## Venom proteome of the black-necked spitting cobra (Naja nigricollis)

Venom pooled from several black-necked spitting cobras, a widespread African species of the Afronaja subgenus, was digested whole and analysed by label-free LC-MS/MS. Peptides were searched against all snake sequences, so proteins are often named after their closest homologues in other cobras.

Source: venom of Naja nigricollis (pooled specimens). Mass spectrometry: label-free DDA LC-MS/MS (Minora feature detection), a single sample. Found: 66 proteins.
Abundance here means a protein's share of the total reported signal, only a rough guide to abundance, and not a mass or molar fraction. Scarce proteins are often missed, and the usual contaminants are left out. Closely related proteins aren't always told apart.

Cytotoxin 1 (P01456): 31%; Cytotoxin 1 (P01468): 24%; Phospholipase A2 'basic' (P00605): 10%; Cytotoxin 4 (P01452): 8.4%; Cytotoxin 2 (P01469): 7.5%; Basic phospholipase A2 CM-II (P00603): 4.2%; Cytotoxin 5 (P25517): 4.2%; Cytotoxin 3 (P01470): 3.3%; Uncharacterized protein (A0A8C6XXH3): 0.62%; Venom nerve growth factor (P61899): 0.51%; Cytotoxin 5 (P07525): 0.51%; Weak toxin S4C11 (P01400): 0.44%; Zinc metalloproteinase-disintegrin-like cobrin (Q9PVK7): 0.42%; Acidic phospholipase A2 DE-II (P00600): 0.38%; Naniproin (P0DSN1): 0.31%; Venom nerve growth factor 2 (Q5YF89): 0.28%; Short neurotoxin 3 (P01432): 0.25%; Kunitz-type serine protease inhibitor 2 (P00986): 0.2%.
Nawaprin (P60589): 0.18%; Weak toxin CM-13b (P01399): 0.18%; Endonuclease domain-containing 1 protein (A0A8C6X9A7): 0.17%; Oxiana weak toxin (P85520): 0.11%; Uncharacterized protein (A0A8C6XGV8): 0.11%; Snake venom metalloproteinase-disintegrin-like mocarhagin (Q10749): 0.1%; Short neurotoxin 4 (P01421): 0.094%; Cysteine-rich venom protein annuliferin-b (P0DL15): 0.071%; Short neurotoxin 1 (P01431): 0.067%; L-amino-acid oxidase (A0A8C6V9N4): 0.067%; Cysteine-rich venom protein natrin-1 (Q7T1K6): 0.066%; Long neurotoxin Tx-NM2 (P0DQQ1): 0.065%; ShKT domain-containing protein (A0A8C6Y1Y2): 0.06%; Cobra venom factor (Q91132): 0.035%; Venom phosphodiesterase (A0A2D0TC04): 0.031%; Snake venom 5'-nucleotidase (A0A2I4HXH5): 0.021%; Zinc metalloproteinase-disintegrin-like atrase-A (D5LMJ3): 0.017%; Uncharacterized protein (A0A8C6XIZ9): 0.014%.
Neutral phospholipase A2 muscarinic inhibitor (Q92084): 0.01%; Zinc metalloproteinase-disintegrin-like kaouthiagin-like (D3TTC1): 0.009%; Cytotoxin sagitoxin (P83345): 0.0087%; Uncharacterized protein (A0A8C7E4F1): 0.0067%; Uncharacterized protein (A0A8C6XIQ9): 0.0059%; TNF receptor superfamily member 11b (TNFRSF11B): 0.0055%; Glutathione peroxidase (A0A8C6XYH4): 0.0049%; C-type lectin domain-containing protein (A0A8C6YFU2): 0.0045%; Cytotoxin 1 (P01455): 0.0036%; 5'-nucleotidase (A0A8C7DVT3): 0.0023%; Complement C3 (A0A8C6XEK1): 0.0022%; Ig-like domain-containing protein (A0A8C6VSX0): 0.002%; Complement C3 (A0A8C7E4H5): 0.0017%; Albumin domain-containing protein (A0A8C6X8U0): 0.0016%; Immunoglobulin heavy constant mu (IGHM): 0.0016%; Mesencephalic astrocyte derived neurotrophic factor (MANF): 0.0014%; Acidic phospholipase A2 CM-I (P00602): 0.0014%; Complement C3 (A0A8C7DXB0): 0.00094%.
Cobalamin binding intrinsic factor (CBLIF): 0.00076%; UPAR/Ly6 domain-containing protein (A0A8C6X343): 0.00072%; Peptidase S1 domain-containing protein (A0A8C6Y6B8): 0.00037%; Deoxyribonuclease 2, lysosomal (DNASE2): 0.00031%; Ig-like domain-containing protein (A0A8C6Y103): 0.00029%; Alpha-cobratoxin (P01391): 0.00023%; phospholipase A2 (A0A8C7E0P1): 0.0002%; Phospholipase B domain containing 1 (PLBD1): 0.00018%; Acetylcholinesterase (Cartwright blood group) (ACHE): 0.00014%; Cytotoxin 6 (P80245): 0.00013%; Cytotoxin 8 (P86540): 0.00011%; Cysteine-rich venom protein mossambin (P0DL16): 0.00007%.

Most of the signal comes from three-finger cytotoxins, with basic phospholipase A2 enzymes next, the combination that drives local tissue damage and venom ophthalmia after spitting. Neurotoxins and metalloproteinases appear only at low levels.